Mus musculus D17h6s53e – Uncharacterized protein C6orf47 homolog

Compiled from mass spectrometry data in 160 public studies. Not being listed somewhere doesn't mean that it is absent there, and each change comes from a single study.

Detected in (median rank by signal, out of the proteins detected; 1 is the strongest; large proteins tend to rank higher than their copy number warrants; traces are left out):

- intestinal crypts  #900 of 3800 (2 studies, 410 to 1400)
- GT1-7 cells  #1200 of 4200 (1 study)
- spinal cord macrophages  #1700 of 8400 (1 study)
- MIN6 cells  #1900 of 8300 (1 study)
- primary neurons  #2200 of 9200 (1 study)
- glomerulus  #2200 of 6300 (3 studies, 1900 to 2800)
- colon epithelial cells  #2300 of 6800 (3 studies, 1700 to 4100)
- gastric epithelial cells  #1800 of 4400 (1 study)
- intestine  #2600 of 7600 (3 studies, 1500 to 3600)
- liver sinusoidal endothelial cells  #2500 of 6500 (1 study)
- soleus muscle  #2200 of 5000 (3 studies, 1900 to 2400)
- midbrain  #2300 of 5100 (1 study)
- cortex  #2700 of 6700 (1 study)
- Hoxb8-derived neutrophils  #2000 of 3900 (1 study)
- J774A.1 cells  #2500 of 5900 (1 study)
- colon epithelium (Mus musculus with Citrobacter rodentium)  #2700 of 6300 (1 study)
- heart  #2500 of 5300 (6 studies, 1200 to 4400)
- diaphragm  #2700 of 6100 (1 study)
- activated CD4+ T cells  #2600 of 4800 (1 study)
- thoracic aorta  #3300 of 7900 (1 study)
- intestinal epithelial cells  #3200 of 7300 (1 study)
- hepatocytes  #3000 of 6600 (3 studies, 2500 to 4900)
- mast cells  #3100 of 6600 (1 study)
- cerebellum  #3200 of 6900 (3 studies, 3100 to 3300)
- right ventricle  #2700 of 4800 (2 studies, 2200 to 3100)
- macrophages  #2800 of 5500 (2 studies, 2500 to 3200)
- Hoxb8 progenitor cells  #2700 of 4800 (1 study)
- brain endothelial cells  #3500 of 7200 (1 study)
- hypothalamus  #3400 of 7100 (2 studies, 3300 to 3600)
- heart left ventricle  #2900 of 5000 (3 studies, 2700 to 3500)
- immortalized bone marrow-derived macrophages  #3300 of 6300 (1 study)
- bone marrow-derived macrophages  #3300 of 6400 (4 studies, 2300 to 4100)
- fibroblasts  #3700 of 7900 (1 study)
- brown adipose tissue  #3100 of 5300 (4 studies, 2400 to 3800)
- B16 cells  #3200 of 5600 (1 study)
- lung  #3700 of 7400 (8 studies, middle half 3200 to 5200)
- left ventricle  #3100 of 5100 (2 studies, 3000 to 3100)
- striatum  #3300 of 5700 (5 studies, 2700 to 3800)
- adipose tissue  #3500 of 6500 (1 study)
- kidney glomerulus  #4100 of 8800 (1 study)
- hippocampal neurons  #3900 of 8000 (1 study)
- retina  #3900 of 7700 (1 study)
- skeletal muscle  #3900 of 7500 (2 studies, 3200 to 4500)
- RAW264.7 cells  #3500 of 6200 (1 study)
- glomeruli  #4400 of 9700 (1 study)
- stomach  #3900 of 7700 (3 studies, 3900 to 5000)
- C2C12 cells  #3800 of 7200 (1 study)
- BV-2 cells  #3800 of 7100 (2 studies, 3700 to 3900)
- Hoxb8-derived macrophages  #3300 of 5100 (2 studies, 2600 to 4000)
- thalamus  #4300 of 8800 (1 study)
- colon  #4000 of 7500 (3 studies, 2500 to 5100)
- kidney  #3700 of 6400 (4 studies, 1400 to 4700)
- CD8+ T cells  #4100 of 7700 (1 study)
- BMA3.1A7 cells  #3500 of 5500 (1 study)
- Th17 cells  #3600 of 6000 (1 study)
- jejunum  #4200 of 7600 (2 studies, 2200 to 6100)
- hepatoma cells  #4400 of 8600 (1 study)
- cerebral cortex  #3900 of 6600 (3 studies, 3500 to 4100)
- brain  #4000 of 6900 (12 studies, middle half 3600 to 4300)
- cultured microglia  #4100 of 7000 (1 study)
- mIMCD3 cells  #3600 of 5400 (1 study)
- liver  #4200 of 7300 (16 studies, middle half 3700 to 4500)
- hippocampus  #4100 of 6800 (5 studies, 2500 to 5000)
- ovary  #3800 of 5900 (1 study)
- pancreatic islets  #4600 of 8500 (2 studies, 3700 to 5400)
- prefrontal cortex  #3800 of 5700 (2 studies, 3100 to 4400)
- tenocytes  #3900 of 6200 (1 study)
- forebrain  #4400 of 7600 (1 study)
- gonadal white adipocytes  #4400 of 7600 (1 study)
- cortical neurons  #4500 of 7700 (2 studies, 4000 to 5000)
- E0771 cells  #4000 of 6000 (1 study)
- peritoneal macrophages  #4300 of 6800 (1 study)
- splenic red pulp macrophages  #4200 of 6400 (1 study)
- embryonic fibroblasts  #4500 of 7300 (8 studies, middle half 4200 to 5100)
- large intestine  #4500 of 7300 (1 study)
- spleen  #4500 of 7300 (2 studies, 3800 to 5300)
- posterior presomitic mesoderm  #4600 of 7400 (1 study)
- visceral adipose tissue  #5100 of 8700 (1 study)
- subcutaneous adipose tissue  #5100 of 8700 (1 study)
- anterior presomitic mesoderm  #4800 of 7500 (1 study)
- kidney tubules  #4500 of 6600 (1 study)
- IMG microglial cells  #5000 of 7700 (2 studies, 4800 to 5200)
- somites  #5000 of 7500 (1 study)
- sciatic nerve  #4900 of 7100 (2 studies, 4700 to 5000)
- pancreatic cancer cells  #5000 of 7100 (1 study)
- pancreas  #5300 of 7900 (1 study)

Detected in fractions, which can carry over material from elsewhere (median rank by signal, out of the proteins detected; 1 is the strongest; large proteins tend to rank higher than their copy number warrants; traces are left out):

- inferior colliculus, synaptosome-enriched P2 fraction  #910 of 4700 (1 study)

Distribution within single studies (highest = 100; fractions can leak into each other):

- BV-2 cells 100, cultured microglia 88, microglia 8
- dorsal spinal cord 100, paw skin 57, dorsal root ganglion 41
- fractions of neural stem cells: nucleus 100, whole 58, cytosol 46
- fractions of 4T1 cells: motile vesicles 100, blebbisomes 63, 2800 g pellet 62, large extracellular vesicles 31, down to small extracellular vesicles 13

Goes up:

- activated vs naive — primary B cells from mouse lymph nodes — 2.6× (n=3)
- LPS and IL-4 (24 h) vs naive — CD19+ B cells sorted from lymph nodes of adult C57BL/6 mice — 1.6× (n=3)
- anti-CD40 + IL-4 (40 h) vs naive — B cells purified from lymph nodes of adult C57BL/6 mice — 2.2× (n=3)
- anti-IgM (40 h) vs naive — B cells purified from lymph nodes of adult C57BL/6 mice — 2.9× (n=3)
- anti-IgM + anti-CD40 (40 h) vs naive — B cells purified from lymph nodes of adult C57BL/6 mice — 2.9× (n=3)
- anti-IgM + anti-CD40 + IL-4 (40 h) vs naive — B cells purified from lymph nodes of adult C57BL/6 mice — 2.5× (n=3)
- anti-IgM + IL-4 (40 h) vs naive — B cells purified from lymph nodes of adult C57BL/6 mice — 2.2× (n=3)
- Compound 27 Elovl1 inhibitor (7 days) vs vehicle — membrane fraction of bone marrow cells from INR leukemic mice co-cultured with bone marrow endothelial cells — 1.7× (n=3)
- diet-induced obesity (high-fat diet) vs normal chow control — brown adipose tissue of adult male C57BL/6J mice — 2.8× (n=6)
- CD3/CD28 activation for 24 h vs non-stimulated, empty vector — primary CD4+ T cells from mice transduced with an empty vector — 1.5× (n=4)
- CD3/CD28 activation for 48 h vs non-stimulated, empty vector — primary CD4+ T cells from mice transduced with an empty vector — 2× (n=4)
- cardiac-specific Cox10 knockout vs wild type — heart of young mice — 1.5× (n=5)
- AAV wild-type Rbm20 vs PBS, in wild-type mice — hearts of mice — 1.7× (n=4)
- Rbm20-R636Q homozygous (DCM) vs wild type, both given PBS — hearts of mice — 1.6× (n=4)
- day 4 neutrophils vs day 0 progenitors, control cells — neutrophils differentiated from mouse Hoxb8 cells for 4 days vs mouse Hoxb8 cell-derived progenitors, before differentiation — 1.7× (n=3)
- liver-specific Uox knockout vs control — kidney of mice with hepatocyte-specific Uox deletion and control mice — 1.6× (n=6)
- IgE and IL-4 vs untreated — cultured primary mouse mast cells — 1.6× (n=4)
- IL-4 and IL-33 vs untreated — cultured primary mouse mast cells — 1.6× (n=4)
- IgE, IL-4 and IL-33 vs untreated — cultured primary mouse mast cells — 1.8× (n=4)
- cold (5 °C) vs thermoneutral (30 °C), 3 weeks — subcutaneous white adipose tissue of male C57BL/6J mice — 1.7× (n=5)

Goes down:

- TLR9 ligand added vs none, in wild-type B cells stimulated with anti-IgM and anti-CD40 — splenic CD23+ B cells from mice, purified and stimulated in vitro — 1.4× (n=4)
- TLR9 ligand added vs none, in Rock1 knockout B cells stimulated with anti-IgM and anti-CD40 — splenic CD23+ B cells from mice, purified and stimulated in vitro — 1.4× (n=4)
- high-fat diet vs normal chow diet — interscapular brown adipose tissue of mice — 1.6× (n=4)
- 50 nM rapamycin (40 h) vs DMSO in Ctu1 knockout cells — mouse EPP2 pancreatic cancer cells with doxycycline-induced Cas9 — 3.3× (n=5)
- 24 h 2D culture of primary hepatocytes vs whole liver — primary hepatocytes isolated from liver of adult male C57BL/6NTac mice and 2D-cultured vs liver of adult male C57BL/6NTac mice — quantified only in Liver (n=8)

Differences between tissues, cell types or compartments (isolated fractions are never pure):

- MoVes vs small EVs — extracellular vesicles from mouse 4T1 breast cancer cells — 8.5× higher (n=3)
- MoVes vs large EVs — extracellular vesicles from mouse 4T1 breast cancer cells — 2.8× higher (n=3)
- dorsal spinal cord vs dorsal root ganglia — Mus musculus — 2.3× higher (n=6)
- kidney vs brain — Mus musculus — 1.6× lower (n=2)
- nucleus vs whole cell input — mouse neural stem cells — 1.7× higher (n=4)
- nucleus vs cytosol — mouse neural stem cells — 2.1× higher (n=4)